Protein abundance in whole-cell lysate of Clostridioides difficile strain 630 [1-388 of 1554]

Cells of the anaerobic gut pathogen Clostridioides difficile strain 630 were grown in culture and lysed. This is the unfractionated lysate that served as input for Grad-seq, a method that separates native protein and RNA complexes on a glycerol gradient before analysing each fraction. It therefore reflects the overall soluble protein content of the cell.

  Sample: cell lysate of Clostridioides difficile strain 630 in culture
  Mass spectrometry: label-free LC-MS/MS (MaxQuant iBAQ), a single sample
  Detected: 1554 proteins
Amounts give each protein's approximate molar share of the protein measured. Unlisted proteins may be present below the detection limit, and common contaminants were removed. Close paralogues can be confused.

1. tuf1, Elongation factor Tu [Q18CE4]	2.3%
2. cspB, Cold shock protein CspB [Q18BL9]	2.3%
3. acdB, Acyl-CoA dehydrogenase, short-chain specific [Q188I5]	1.9%
4. ptsH, PTS system, HPr protein [Q183J2]	1.5%
5. gapA, Glyceraldehyde-3-phosphate dehydrogenase [Q181T9]	1.5%
6. rbr, Rubrerythrin [Q18A24]	1.4%
7. rpsT, Small ribosomal subunit protein bS20 [Q182G1]	1.4%
8. rplX, Large ribosomal subunit protein uL24 [Q18CG6]	1.4%
9. rplL, Large ribosomal subunit protein bL12 [Q18CE7]	1.3%
10. hupA, Non-specific DNA-binding protein HBsu signal recognition particle-like (SRP) component [Q180Z4]	1.2%
11. cysK, O-acetyl-serine thiol-lyase A (O-acetyl-sulfhydrylase)(OAS-TL) [Q186F0]	1.1%
12. CD630_25130, Putative translation inhibitor endoribonuclease [Q182K0]	1.1%
13. etfA1, Alpha-subunit of electron transfer flavoprotein [Q188I8]	1.1%
14. rplM, Large ribosomal subunit protein uL13 [Q18CJ1]	1.1%
15. ldhA, D-lactate dehydrogenase [Q188H7]	1.1%
16. rplE, 50S ribosomal protein L5 [Q18CH2]	1.1%
17. rpsP, Small ribosomal subunit protein bS16 [Q18BB8]	1%
18. rplB, Large ribosomal subunit protein uL2 [Q18CG3]	1%
19. etfB1, Beta-subunit of electron transfer flavoprotein [Q188I4]	1%
20. hadA, Isocaprenoyl-CoA:2-hydroxyisocaproate CoA-transferase [Q188I3]	0.99%
21. adhE1, Aldehyde-alcohol dehydrogenase [Q184F6]	0.96%
22. eno, Enolase [Q181T5]	0.91%
23. rpmC, Large ribosomal subunit protein uL29 [Q18CG9]	0.9%
24. rplD, 50S ribosomal protein L4 [Q18CF9]	0.87%
25. tpi, Triosephosphate isomerase [Q181T6]	0.83%
26. rpsJ, Small ribosomal subunit protein uS10 [Q18CF6]	0.82%
27. rplS, Large ribosomal subunit protein bL19 [Q18BC1]	0.82%
28. rpsG, Small ribosomal subunit protein uS7 [Q18CF5]	0.81%
29. pfo, Pyruvate-flavodoxin oxidoreductase [Q183B6]	0.79%
30. rpsI, Small ribosomal subunit protein uS9 [Q18CJ5]	0.78%
31. rplT, Large ribosomal subunit protein bL20 [Q189N4]	0.78%
32. rpsU, Small ribosomal subunit protein bS21 [Q182D5]	0.77%
33. rpmG, Large ribosomal subunit protein bL33 [Q18CE3]	0.76%
34. rpsS, Small ribosomal subunit protein uS19 [Q18CG2]	0.75%
35. rpsE, Small ribosomal subunit protein uS5 [Q18CH3]	0.74%
36. rplW, Large ribosomal subunit protein uL23 [Q18CF8]	0.73%
37. rplO, Large ribosomal subunit protein uL15 [Q18CH7]	0.72%
38. iscS2, Cysteine desulfurase IscS [Q18BE4]	0.69%
39. fliC, Flagellin [Q18CX7]	0.69%
40. rplV, Large ribosomal subunit protein uL22 [Q18CG1]	0.69%
41. rpsO, Small ribosomal subunit protein uS15 [Q18BI0]	0.66%
42. rplA, Large ribosomal subunit protein uL1 [Q18CE9]	0.65%
43. rpsC, Small ribosomal subunit protein uS3 [Q18CG5]	0.64%
44. rplP, Large ribosomal subunit protein uL16 [Q18CG4]	0.63%
45. gluD, Glutamate dehydrogenase [Q18CS0]	0.6%
46. rplF, Large ribosomal subunit protein uL6 [Q18CH5]	0.6%
47. CD630_14740, Putative rubrerythrin (Rr) [Q18BZ4]	0.59%
48. bcd2, Butyryl-CoA dehydrogenase [Q18AQ1]	0.59%
49. CD630_12800, Fe-s iron-sulfur cluster assembly protein, nifu family [Q18BE3]	0.59%
50. hbd, 3-hydroxybutyryl-CoA dehydrogenase [Q18AQ7]	0.58%
51. rplJ, Large ribosomal subunit protein uL10 [Q18CE8]	0.57%
52. rpmD, Large ribosomal subunit protein uL30 [Q18CH8]	0.57%
53. rpsH, Small ribosomal subunit protein uS8 [Q18CH0]	0.56%
54. rpsD, Small ribosomal subunit protein uS4 [Q18CI6]	0.54%
55. rplC, Large ribosomal subunit protein uL3 [Q18CG0]	0.54%
56. acpP1, Acyl carrier protein [Q18B44]	0.54%
57. fusA, Elongation factor G [Q18CF4]	0.53%
58. hadC, Subunit of oxygen-sensitive 2-hydroxyisocaproyl-CoA dehydratase C [Q188I6]	0.53%
59. rpsB, Small ribosomal subunit protein uS2 [Q185S8]	0.53%
60. rpsQ, Small ribosomal subunit protein uS17 [Q18CG8]	0.51%
61. rpsK, Small ribosomal subunit protein uS11 [Q18CI7]	0.5%
62. thlA, Acetyl-CoA acetyltransferase [Q18AR0]	0.5%
63. rplK, Large ribosomal subunit protein uL11 [Q18CE5]	0.5%
64. tkt1, Transketolase, N-terminal (Sedoheptulose-7-phosphate:D-glyceraldehyde-3-phosphate glycolaldehydetransferase) [Q185J6]	0.47%
65. rplU, Large ribosomal subunit protein bL21 [Q18B24]	0.47%
66. rpmI, Large ribosomal subunit protein bL35 [Q189N0]	0.46%
67. rpsM, Small ribosomal subunit protein uS13 [Q18CI0]	0.46%
68. fba, Fructose-1,6-bisphosphate aldolase [Q188J1]	0.45%
69. CD630_26830, Phosphate propanoyltransferase [Q183B8]	0.44%
70. proS2, Proline--tRNA ligase 2 [Q18CD7]	0.44%
71. CD630_08730, ABC-type transport system, sugar-family extracellular solute-binding protein [Q18A65]	0.44%
72. groEL, Chaperonin GroEL [Q18CT5]	0.43%
73. rplQ, Large ribosomal subunit protein bL17 [Q18CI8]	0.43%
74. rpsF, Small ribosomal subunit protein bS6 [Q181R5]	0.42%
75. rplR, Large ribosomal subunit protein uL18 [Q18CH4]	0.41%
76. hadB, Subunit of oxygen-sensitive 2-hydroxyisocaproyl-CoA dehydratase B [Q188I1]	0.4%
77. etfA3, Electron transfer flavoprotein subunit alpha [Q18AQ5]	0.39%
78. trxA, Thioredoxin [Q186P6]	0.39%
79. rpmA, Large ribosomal subunit protein bL27 [Q18B22]	0.37%
80. rpsL, Small ribosomal subunit protein uS12 [Q18CF2]	0.36%
81. rplN, Large ribosomal subunit protein uL14 [Q18CG7]	0.36%
82. plfB, Formate acetyltransferase (Pyruvate formate-lyase) [Q189V5]	0.35%
83. CD630_36640, Putative aminotransferase [Q181R8]	0.34%
84. pgk, Phosphoglycerate kinase [Q181T8]	0.34%
85. pgi, Glucose-6-phosphate isomerase [Q180C9]	0.34%
86. tsf, Elongation factor Ts [Q185S9]	0.33%
87. rpmB, Large ribosomal subunit protein bL28 [Q182Q0]	0.32%
88. slpA, Precursor of the S-layer proteins [Q183M8]	0.31%
89. CD630_23690, Uncharacterized protein [Q185P2]	0.31%
90. CD630_08070, Uncharacterized protein [Q18A06]	0.31%
91. tig, Trigger factor [Q180E9]	0.3%
92. glyA, Serine hydroxymethyltransferase [Q183G0]	0.28%
93. adk, Adenylate kinase [Q18CH9]	0.28%
94. hadI, Activator of 2-hydroxyisocaproyl-CoA dehydratase [Q188I2]	0.27%
95. CD630_26130, Putative peptidase, M24 family [Q182U6]	0.27%
96. tkt, Transketolase, central and C-terminal (Sedoheptulose-7-phosphate:D-glyceraldehyde-3-phosphate glycolaldehydetransferase) [Q185J5]	0.25%
97. rex, Redox-sensing transcriptional repressor Rex [Q18CR5]	0.25%
98. dnaK, Chaperone protein DnaK [Q182E8]	0.25%
99. efp, Elongation factor P [Q18BA9]	0.24%
100. ptsI, Phosphoenolpyruvate-protein phosphotransferase [Q183J1]	0.24%
101. rpsR, Small ribosomal subunit protein bS18 [Q181R4]	0.24%
102. prdB, Proline reductase (Selenocysteine) [Q17ZY6]	0.24%
103. clpP1, ATP-dependent Clp protease proteolytic subunit [Q180F0]	0.24%
104. ptsG-BC, PTS system, glucose-specific IIBC component [Q183A0]	0.23%
105. CD630_15240, Putative rubrerythrin [Q18C45]	0.22%
106. bglA7, 6-phospho-beta-glucosidase, bglA7 [Q184X3]	0.22%
107. CD630_30270, PTS system, glucose-like IIA component [Q184L4]	0.22%
108. CD630_24460, Putative aspartyl/glutamyl-tRNA amidotransferase subunit B-related [F3Y610]	0.22%
109. cspA, Cold shock protein [Q18A83]	0.22%
110. tal, Probable transaldolase [Q185K3]	0.22%
111. pyk, Pyruvate kinase [Q180P2]	0.21%
112. groES, Co-chaperonin GroES [Q18CT6]	0.21%
113. pepD, Peptidase D, aminoacyl-histidine dipeptidase [Q189Q4]	0.21%
114. rpoA, DNA-directed RNA polymerase subunit alpha [Q18CI5]	0.21%
115. frr, Ribosome-recycling factor [Q185S5]	0.21%
116. CD630_11250, Nitroreductase-family protein [Q18AY4]	0.21%
117. rpsZ, Small ribosomal subunit protein uS14 [Q18CH1]	0.21%
118. atpD, ATP synthase subunit beta [Q180W5]	0.2%
119. ackA, Acetate kinase [Q18B36]	0.2%
120. ftnA, Ferritin [Q185Y2]	0.2%
121. guaB, Inositol-5-monophosphate dehydrogenase (IMP dehydrogenase) (IMPDH) (IMPD) [Q185K9]	0.19%
122. CD630_01160, Putative ferredoxin/flavodoxin oxidoreductase,alpha subunit [Q18CK8]	0.19%
123. CD630_12000, Asp23/Gls24 family envelope stress response protein [Q18B62]	0.19%
124. glmS, Glutamine--fructose-6-phosphate aminotransferase [isomerizing] [Q18CK9]	0.19%
125. tdcB, Threonine dehydratase II [Q182J9]	0.19%
126. upp, Uracil phosphoribosyltransferase [Q180X8]	0.18%
127. aspB, Aminotransferase [Q18BK6]	0.18%
128. rbo, Rubredoxin oxidoreductase (Desulfoferrodoxin) [Q18A22]	0.18%
129. tyrS, Tyrosine--tRNA ligase [Q18C40]	0.18%
130. CD630_30280, Putative phosphosugar isomerase [Q184L7]	0.17%
131. CD630_07950, Probable transcriptional regulatory protein CD630_07950 [Q189Y9]	0.17%
132. CD630_13570, Peptidylprolyl isomerase [Q18BM5]	0.17%
133. CD630_01150, Putative 4Fe-4S ferredoxin, iron-sulfur binding domain protein, delta subunit [Q18CK1]	0.17%
134. dapA3, 4-hydroxy-tetrahydrodipicolinate synthase [Q17ZX0]	0.17%
135. gpmI, 2,3-bisphosphoglycerate-independent phosphoglycerate mutase [Q181T7]	0.16%
136. CD630_17970, Coenzyme A disulfide reductase (CoA-disulfide reductase) (CoADR) [Q187A7]	0.16%
137. prdA, D-proline reductase proprotein prdA [Q17ZY9]	0.16%
138. CD630_06720, GTP cyclohydrolase 1 type 2 homolog [Q189L6]	0.16%
139. mreB2, Rod shape-determining protein MreB [Q18B05]	0.16%
140. serS1, Serine--tRNA ligase [Q18C97]	0.16%
141. terD, Tellurium resistance protein terD [Q186I7]	0.16%
142. CD630_01180, Putative ferredoxin/flavodoxin oxidoreductase,gamma subunit [Q18CK6]	0.16%
143. prs, Ribose-phosphate pyrophosphokinase [Q181B3]	0.15%
144. ppiB, Peptidyl-prolyl cis-trans isomerase [Q18D70]	0.15%
145. rplI, Large ribosomal subunit protein bL9 [Q181R0]	0.15%
146. codY, GTP-sensing transcriptional pleiotropic repressor CodY [Q18BE1]	0.15%
147. dapH, 2,3,4,5-tetrahydropyridine-2,6-dicarboxylate N-acetyltransferase [Q17ZX2]	0.15%
148. fliS2, Flagellar protein FliS2 [Q18CX1]	0.15%
149. fabF, 3-oxoacyl-[acyl-carrier-protein] synthase 2 [Q18B43]	0.15%
150. pfkA, ATP-dependent 6-phosphofructokinase [Q180P4]	0.15%
151. buk, Probable butyrate kinase [Q18CK3]	0.14%
152. lysS, Lysine--tRNA ligase [Q181F2]	0.14%
153. atpA, ATP synthase subunit alpha [Q180W8]	0.14%
154. rpmE, Large ribosomal subunit protein bL31 [Q180Y7]	0.14%
155. etfB3, Electron transfer flavoproteins subunit beta [Q18AQ6]	0.13%
156. thrS, Threonine--tRNA ligase [Q189B8]	0.13%
157. norV, Anaerobic nitric oxide reductase flavorubredoxin (FlRd) (FlavoRb) [Q18B19]	0.13%
158. CD630_17490, Putative 2-hydroxyacyl-CoA dehydratase [Q186V7]	0.13%
159. fabK, Enoyl-(Acyl-carrier-protein) reductase II [Q18B39]	0.13%
160. CD630_08120, Putative universal stress protein A (UspA) [Q18A09]	0.13%
161. CD630_32370, Proline racemase [Q17ZY4]	0.13%
162. CD630_08740, ABC-type transport system, sugar-family ATP-binding protein [Q18A68]	0.13%
163. CD630_15360, Ferredoxin--NADP(+) reductase subunit alpha [Q18C55]	0.12%
164. infC, Translation initiation factor IF-3 [Q189N1]	0.12%
165. spo0A, Stage 0 sporulation protein A homolog [Q18B74]	0.12%
166. CD630_00170, Nucleoid-associated protein CD630_00170 [Q18CA3]	0.12%
167. CD630_07900, Putative hydrolase, NUDIX family [Q189Y6]	0.12%
168. rpsA, 30S ribosomal protein S1 [Q18AI4]	0.12%
169. greA, Transcription elongation factor GreA [Q181F4]	0.12%
170. CD630_07360, DUF8180 domain-containing protein [Q189S8]	0.12%
171. glyS, Glycine--tRNA ligase beta subunit [Q182B8]	0.12%
172. dltC, D-alanine--poly(phosphoribitol) ligase subunit 2 [Q183T8]	0.12%
173. ftsZ, Cell division protein FtsZ [Q182X9]	0.11%
174. CD630_08280, Putative oxidative stress glutamate synthase [Q18A21]	0.11%
175. CD630_35710, SEC-C domain-containing protein [Q181H5]	0.11%
176. cysS, Cysteine--tRNA ligase [Q18CD5]	0.11%
177. infA, Translation initiation factor IF-1 [Q18CI2]	0.11%
178. htpG, Heat shock protein 90 (Heat shock protein HtpG)(High temperature protein G) [Q18D10]	0.11%
179. ssb1, Single-stranded DNA-binding protein [Q181R6]	0.11%
180. metK, S-adenosylmethionine synthase [Q18CL7]	0.11%
181. aspC, Aminotransferase [Q18CJ7]	0.11%
182. CD630_21810, Putative alpha/beta hydrolase [Q185W9]	0.11%
183. ppaC, Putative inorganic pyrophosphatase [Q18D73]	0.11%
184. clpX, ATP-dependent Clp protease ATP-binding subunit ClpX [Q180E8]	0.1%
185. hpt, Hypoxanthine phosphoribosyltransferase [Q183C4]	0.1%
186. pyrE, Orotate phosphoribosyltransferase [Q18CS5]	0.1%
187. rpoC, DNA-directed RNA polymerase subunit beta' [Q18CF3]	0.1%
188. guaA, GMP synthase [glutamine-hydrolyzing] [Q18CT8]	0.1%
189. pnp, Polyribonucleotide nucleotidyltransferase [Q18BI4]	0.099%
190. sepF, Cell division protein SepF [Q182V6]	0.098%
191. asnC, Asparagine--tRNA ligase [Q185B5]	0.097%
192. iunH, Putative nucleoside hydrolase, IUNH family [Q186N9]	0.095%
193. CD630_16390, Putative tellurite associated resistance protein [Q186J3]	0.094%
194. gltX, Glutamate--tRNA ligase [Q18CD6]	0.094%
195. CD630_09760, Putative phage protein [Q183Y1]	0.094%
196. rpmF, Large ribosomal subunit protein bL32 [Q18B38]	0.093%
197. sucD, Succinate-semialdehyde dehydrogenase (NAD(P)+) [Q185L7]	0.093%
198. nusG, Transcription termination/antitermination protein NusG [Q18CE6]	0.092%
199. csrA, Translational regulator CsrA [Q18CX3]	0.089%
200. trxA2, Thioredoxin [Q185M8]	0.087%
201. CD630_01170, Putative ferredoxin/flavodoxin oxidoreductase,beta subunit [Q18CK7]	0.086%
202. glyQ, Glycine--tRNA ligase alpha subunit [Q182B9]	0.085%
203. aspB1, Putative glutamate synthase [Q18C58]	0.082%
204. infB, Translation initiation factor IF-2 [Q18BH4]	0.082%
205. nadE, NH(3)-dependent NAD(+) synthetase [Q189Z0]	0.081%
206. CD630_07340, RNA-binding protein [Q189T0]	0.08%
207. CD630_26270, UPF0237 protein CD630_26270 [Q182W2]	0.08%
208. fruK, Tagatose-6-phosphate kinase [Q185E1]	0.078%
209. CD630_23960, Flavin reductase like domain-containing protein [Q181Y2]	0.077%
210. iscR, Transcriptional regulator, Rrf2 family (Transcriptional regulator of cysteine biosynthesis) [Q18BD8]	0.076%
211. pip, Proline iminopeptidase [Q184M8]	0.076%
212. appA, ABC-type transport system, oligopeptide-family solute-binding protein [Q183A6]	0.076%
213. CD630_17770, Putative arsenate reductase [Q186Z0]	0.073%
214. CD630_35210, Putative peptidase T, M20B family [Q181C0]	0.071%
215. rpoB, DNA-directed RNA polymerase subunit beta [Q18CF1]	0.071%
216. gtaB, UTP--glucose-1-phosphate uridylyltransferase [Q183E9]	0.07%
217. 4hbD, 4-hydroxybutyrate dehydrogenase (4-hydroxybutanoate:NAD+ oxidoreductase) [Q185L3]	0.069%
218. CD630_19530, Coenzyme F420:L-glutamate ligase-like domain-containing protein [Q187R2]	0.068%
219. hfq, RNA-binding protein Hfq [Q187T2]	0.068%
220. aspS, Aspartate--tRNA ligase [Q183H4]	0.067%
221. fabG, 3-oxoacyl-[acyl-carrier protein] reductase (3-ketoacyl-acyl carrier protein reductase) [Q18B45]	0.067%
222. CD630_20680, ABC-type transport system, ATP-binding protein [Q188D7]	0.066%
223. asd, Aspartate-semialdehyde dehydrogenase [Q17ZW9]	0.066%
224. CD630_36670, Selenium metabolism protein yedf [Q181S1]	0.066%
225. CD630_02430, Flagella glycosylation methyltransferase domain protein [Q18CY1]	0.064%
226. galE, UDP-glucose 4-epimerase [Q183E8]	0.064%
227. CD630_25150, Aminotransferase [Q182K1]	0.064%
228. fabD, Malonyl CoA-acyl carrier protein transacylase [Q18B46]	0.064%
229. hpf, Ribosome hibernation promoting factor [Q18CN1]	0.063%
230. CD630_09420, Putative phage protein [Q184B7]	0.062%
231. ileS, Isoleucine--tRNA ligase [Q182V2]	0.062%
232. CD630_08100, Putative flavodoxin/nitric oxide synthase [Q18A03]	0.061%
233. leuS, Leucine--tRNA ligase [Q182K8]	0.061%
234. CD630_19700, Putative enzyme, cyclase family [Q187T1]	0.061%
235. ermB, Ribosomal RNA adenine N-6-methyltransferase (Erythromycin resistance protein) [Q187X3]	0.061%
236. grdB, Glycine reductase complex component B gamma subunit (Selenocysteine) [Q185M3]	0.061%
237. CD630_32890, Uncharacterized protein [Q180D2]	0.06%
238. gloA, Lactoylglutathione lyase [Q18AZ1]	0.059%
239. fliW, Flagellar assembly factor FliW [Q18CX4]	0.058%
240. CD630_09940, Putative serine-pyruvate aminotransferase [Q18AJ4]	0.058%
241. glmM, Phosphoglucosamine mutase [Q18CL0]	0.058%
242. rpiB2, Ribose-5-phosphate isomerase 2 [Q180X7]	0.058%
243. CD630_22590, Cupin domain protein [Q185D2]	0.058%
244. purA, Adenylosuccinate synthetase [Q181Q7]	0.058%
245. CD630_14940, Transcriptional regulator, HTH-type [Q18C15]	0.057%
246. pyrH, Uridylate kinase [Q185S7]	0.057%
247. CD630_26230, Putative pyridoxal 5-phosphate-dependent enzyme [Q182V8]	0.057%
248. apt, Adenine phosphoribosyltransferase [Q183I0]	0.057%
249. valS, Valine--tRNA ligase [Q180A1]	0.056%
250. rpe1, Ribulose-phosphate 3-epimerase [Q182R3]	0.056%
251. jag, Putative SpoIIIJ-associated RNA/ssDNA-binding protein Jag [Q181S9]	0.054%
252. dapB1, 4-hydroxy-tetrahydrodipicolinate reductase [Q17ZX1]	0.054%
253. oppA, ABC-type transport system, oligopeptide-family extracellular solute-binding protein [Q18A51]	0.053%
254. proS1, Proline--tRNA ligase 1 [Q18CD2]	0.053%
255. rsbV, Anti-sigma factor antagonist [Q18C94]	0.053%
256. dut, Deoxyuridine 5'-triphosphate nucleotidohydrolase [Q181Y7]	0.052%
257. CD630_32710, Spo0E like sporulation regulatory protein [Q180B5]	0.052%
258. CD630_19930, Putative decarboxylase [Q187V4]	0.052%
259. CD630_18950, Putative membrane protein [Q187K4]	0.051%
260. terD4, Tellurium resistance protein terD4 [Q187A9]	0.051%
261. CD630_25720, Putative nitroreductase [Q182R2]	0.051%
262. atpC1, ATP hydrolase epsilon chain [Q180W6]	0.051%
263. argS, Arginine--tRNA ligase [Q189Q7]	0.05%
264. metG, Methionine--tRNA ligase [Q181D9]	0.05%
265. CD630_02440, Putative CDP-glycerol:Poly(Glycerophosphate) glycerophosphotransferase [Q18CY0]	0.049%
266. sdaB, L-serine dehydratase [Q17ZW7]	0.049%
267. spoVG, Putative septation protein SpoVG [Q181B5]	0.049%
268. xpt, Xanthine phosphoribosyltransferase [Q185K4]	0.048%
269. ptb, Phosphate butyryltransferase [Q18CK4]	0.047%
270. ung, Uracil-DNA glycosylase [Q182G9]	0.047%
271. nusA, Transcription termination/antitermination protein NusA [Q18BH2]	0.047%
272. CD630_12470, Zinc ribbon domain-containing protein [Q18BA8]	0.047%
273. grpE, Protein GrpE [Q182F1]	0.046%
274. CD630_17300, Iron-sulfur cluster carrier protein [Q186T9]	0.046%
275. CD630_16930, Putative dinitrogenase iron-molybdenum cofactor [Q186Q2]	0.046%
276. CD630_36660, Putative Se/S carrier protein-like domain-containing protein [Q181R7]	0.045%
277. clpC, Class III stress response-related ATPase, AAA+ superfamily [Q18CA9]	0.045%
278. ychF, Ribosome-binding ATPase YchF [Q182Z7]	0.045%
279. der, GTPase Der [Q182W6]	0.044%
280. CD630_31670, Putative phosphatidylethanolamine-binding regulatory protein [Q181V7]	0.044%
281. CD630_05870, Cystatin domain-containing protein [Q189C9]	0.044%
282. CD630_17640, Putative phenylalanyl-tRNA synthetase beta chain [Q186X2]	0.044%
283. CD630_14590, Putative 5-nitroimidazole antibiotic resistance protein [Q18BX7]	0.044%
284. CD630_02420, Putative nucleoside triphosphate transferase [Q18CY2]	0.044%
285. murA, UDP-N-acetylglucosamine 1-carboxyvinyltransferase [Q18CL1]	0.043%
286. minD, Site-determining protein [Q18B12]	0.043%
287. eutM, Bacterial microcompartment shell protein EutM [Q187N0]	0.043%
288. hemB, Delta-aminolevulinic acid dehydratase [Q180R7]	0.042%
289. CD630_23180, Putative phosphohexomutase [Q185J2]	0.042%
290. prfA, Peptide chain release factor 1 [Q180Y2]	0.042%
291. proC, Pyrroline-5-carboxylate reductase [Q18C14]	0.042%
292. gyrB, DNA gyrase subunit B [Q18C89]	0.042%
293. CD630_35650, Transcriptional regulator, GntR family [Q181G5]	0.042%
294. fabH, Beta-ketoacyl-[acyl-carrier-protein] synthase III [Q18B40]	0.042%
295. CD630_36190, Putative acyl-CoA N-acyltransferase [Q181L9]	0.042%
296. CD630_28010, Preprotein translocase, yajc subunit [Q183N6]	0.042%
297. hcp, Hydroxylamine reductase [Q185V5]	0.041%
298. trxB, Putative thioredoxin-disulfide reductase [Q186P9]	0.041%
299. cwp2, Cell wall binding protein cwp2 [Q183M5]	0.041%
300. hpt1, Hypoxanthine phosphoribosyltransferase [Q17ZX6]	0.041%
301. gyrA, DNA gyrase subunit A [Q18C90]	0.041%
302. CD630_36650, DUF951 domain-containing protein [Q181R9]	0.04%
303. CD630_16230, Putative oxidoreductase [Q186H7]	0.04%
304. racX, Putative aspartate racemase RacX [Q187Z6]	0.04%
305. thiH, Thiamine biosynthesis protein ThiH [Q185U4]	0.04%
306. secA2, Protein translocase subunit SecA 2 [Q183M9]	0.04%
307. CD630_18100, Transcriptional regulator, beta-lactams repressor [Q187C2]	0.039%
308. fliS1, Flagellar protein FliS [Q18CX2]	0.039%
309. CD630_08930, Putative iron-dependent hydrogenase [Q18A87]	0.039%
310. CD630_25620, Asp23/Gls24 family envelope stress response protein [Q182Q1]	0.039%
311. CD630_08360, Putative acetyltransferase [Q18A31]	0.039%
312. atpF, ATP synthase subunit b [Q180X1]	0.039%
313. tkt2, Transketolase, pyridine binding subunit [Q180V8]	0.039%
314. CD630_12630, Putative FMN-dependent dehydrogenase [Q18BC8]	0.038%
315. gcvH, Glycine cleavage system H protein [Q189S4]	0.038%
316. CD630_27420, Putative hydrolase beta-lactamase-like [Q183H6]	0.038%
317. CD630_32050, Putative nitroreductase [Q17ZU8]	0.038%
318. cbiK, Sirohydrochlorin cobaltochelatase [Q180S2]	0.037%
319. CD630_34060, Putative iron-only hydrogenase,electron-transferring subunit HymB-like [Q180Q4]	0.037%
320. crt2, 3-hydroxybutyryl-CoA dehydratase (Crotonase) [Q18AQ8]	0.037%
321. CD630_22610, Putative peptidase, M24 family [Q185D0]	0.037%
322. dtd, D-aminoacyl-tRNA deacylase [Q183H9]	0.037%
323. CD630_13350, Transcriptional regulator, MarR family [Q18BJ8]	0.037%
324. cysE, Serine acetyltransferase [Q186E9]	0.037%
325. CD630_17110, UPF0145 protein CD630_17110 [Q186R7]	0.037%
326. map1, Methionine aminopeptidase [Q18CI4]	0.037%
327. lon, Lon protease [Q180E4]	0.036%
328. CD630_11900, Putative acetyltransferase [Q18B56]	0.036%
329. pupG, Purine nucleoside phosphorylase [Q18B85]	0.036%
330. CD630_17960, Putative nitrite and sulfite reductase subunit [Q187A4]	0.036%
331. CD630_16840, Putative radical SAM superfamily protein [Q186P0]	0.036%
332. glnS, Glutamine--tRNA ligase [Q188C8]	0.036%
333. pheT, Phenylalanine--tRNA ligase beta subunit [Q189P6]	0.035%
334. secA1, Protein translocase subunit SecA 1 [Q18CN0]	0.035%
335. CD630_13920, Putative endoribonuclease [Q18BR0]	0.035%
336. murB, UDP-N-acetylenolpyruvoylglucosamine reductase [Q180P9]	0.035%
337. dnaN, DNA polymerase III subunit beta [Q18C88]	0.035%
338. CD630_24110, Putative pyruvate, phosphate dikinase regulatory protein [Q181Z6]	0.035%
339. serA, Putative D-3-phosphoglycerate dehydrogenase [Q18AJ3]	0.035%
340. CD630_10860, Putative peptidase, M20D family [Q18AU1]	0.034%
341. purB, Adenylosuccinate lyase [Q18BJ9]	0.034%
342. xynB, PTS system, xyloside-specific IIB component [Q184Q6]	0.034%
343. def2, Peptide deformylase [Q182S4]	0.034%
344. CD630_21520, Putative glutamyl-aminopeptidase, M42 family [Q185U0]	0.034%
345. murC, UDP-N-acetylmuramate--L-alanine ligase [Q181B7]	0.034%
346. CD630_25570, H+-ATPase subunit H [Q182P6]	0.033%
347. fhs, Formate--tetrahydrofolate ligase [Q189R2]	0.033%
348. thyX, Flavin-dependent thymidylate synthase [Q18CE1]	0.033%
349. CD630_30180, Oxidoreductase [Q184K9]	0.033%
350. cbiC, Cobalt-precorrin-8X methylmutase (Cobalt-precorrin isomerase) (HBA synthase) [Q180S7]	0.033%
351. era, GTPase Era [Q182C3]	0.033%
352. grdC, Glycine reductase complex component C subunit beta (Protein PC beta) [Q185M4]	0.033%
353. FlbD, Flagellar protein FlbD [Q18CZ3]	0.032%
354. CD630_13770, Putative membrane protein [Q18BP9]	0.032%
355. abfD, Gamma-aminobutyrate metabolism dehydratase/isomerase [includes: 4-hydroxybutyryl-coa dehydratase vinylacetyl-coa-delta-isomerase] [Q185L4]	0.032%
356. CD630_35700, Putative peptidase, M19 family [Q181H2]	0.032%
357. CD630_24530, Putative CRISPR-associated negative autoregulator [Q182E1]	0.032%
358. alr2, Alanine racemase [Q180W0]	0.032%
359. rpoZ, DNA-directed RNA polymerase subunit omega [Q182S6]	0.032%
360. CD630_36610, MazG-like family protein [Q181R3]	0.031%
361. CD630_12830, UPF0297 protein CD630_12830 [Q18BE6]	0.031%
362. CD630_03420, Uncharacterized protein [Q18D85]	0.031%
363. luxS, S-ribosylhomocysteine lyase [Q181K1]	0.031%
364. CD630_21200, Putative 2-nitropropane dioxygenase [Q185Q7]	0.031%
365. CD630_30990, Putative amidohydrolase, M20D family [Q184T6]	0.031%
366. terD2, Tellurium resistance protein terD2 [Q186J0]	0.031%
367. tetM, Tetracycline resistance protein Tn5397 [Q188V1]	0.031%
368. CD630_31030, PTS system, glucose-like IIA component [Q184U0]	0.031%
369. murD, UDP-N-acetylmuramoylalanine--D-glutamate ligase [Q182Y7]	0.031%
370. terD3, Tellurium resistance protein terD3 [Q187B0]	0.03%
371. tkt3, Transketolase, thiamine diphosphate binding subunit [Q180V7]	0.03%
372. trpS, Tryptophan--tRNA ligase [Q182U4]	0.03%
373. grdE, Glycine reductase complex component B subunits alpha and beta (Selenoprotein PB alpha/beta) [Q185M5]	0.03%
374. cfa, Cyclopropane-fatty-acyl-phospholipid synthase [Q18CS1]	0.03%
375. cat1, Succinyl-CoA:coenzyme A transferase [Q185L6]	0.029%
376. CD630_18140, Putative phosphoglycerate mutase [Q187C3]	0.029%
377. CD630_20080, Putative hydrolase [Q187X6]	0.029%
378. atpH, ATP synthase subunit delta [Q180W9]	0.029%
379. pheS, Phenylalanine--tRNA ligase alpha subunit [Q189P4]	0.029%
380. CD630_24770, Phosphatidylglycerol lysyltransferase C-terminal domain-containing protein [Q182G5]	0.029%
381. rbfA, Ribosome-binding factor A [Q18BH6]	0.029%
382. CD630_36080, ABC-type transport system, ATP-binding protein [Q181L0]	0.029%
383. cggR, Transcriptional regulator, SorC family [Q181U1]	0.028%
384. rnj, Ribonuclease J [Q18BF6]	0.028%
385. pepT, Peptidase T [Q18AP6]	0.028%
386. prdC, Putative electron transfer protein [Q17ZZ2]	0.028%
387. mreB1, Rod shape-determining protein MreB [Q18CM0]	0.028%
388. folB, 7,8-dihydroneopterin aldolase [Q18BX1]	0.028%

Elongation factor Tu, many ribosomal proteins and glycolytic enzymes such as glyceraldehyde-3-phosphate dehydrogenase, enolase and triosephosphate isomerase rank near the top, as expected for a growing bacterium. Enzymes of amino-acid (Stickland) and butyrate fermentation are also prominent, including 2-hydroxyisocaproate CoA-transferase HadA, acyl-CoA dehydrogenases AcdB and Bcd2, the electron transfer flavoprotein subunits and 3-hydroxybutyryl-CoA dehydrogenase, reflecting this organism's anaerobic energy metabolism. Flagellin and oxidative-stress proteins such as rubrerythrin are also abundant.